## Drosophila melanogaster CG15051 – RE70879p

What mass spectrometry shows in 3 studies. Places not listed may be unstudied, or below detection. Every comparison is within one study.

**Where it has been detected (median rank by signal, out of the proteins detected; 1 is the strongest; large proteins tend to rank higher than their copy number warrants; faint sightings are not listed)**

• trachea [#180 of 700 (1 study)]

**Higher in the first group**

• heterozygous tim14 mutation vs mtDNA mutator alone, in whole third instar Drosophila melanogaster larvae: 1.8-fold (n=4)

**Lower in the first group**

• Lsp2 knockdown vs control, in Drosophila melanogaster prepupae: 1.9-fold (n=6)